Cholesterol side-chain cleavage enzyme, mitochondrial (CYP11A1) in Bos taurus [P00189]

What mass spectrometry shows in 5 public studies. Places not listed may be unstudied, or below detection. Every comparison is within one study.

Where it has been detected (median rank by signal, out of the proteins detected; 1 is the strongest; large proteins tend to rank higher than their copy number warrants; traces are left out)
- corpus luteum — no. 61 of 1700 (1 study)
- cumulus cells — no. 420 of 2100 (1 study)
- testis — no. 790 of 4400 (1 study)
- granulosa cells — no. 900 of 4100 (1 study)
- submandibular gland — no. 1800 of 3100 (1 study)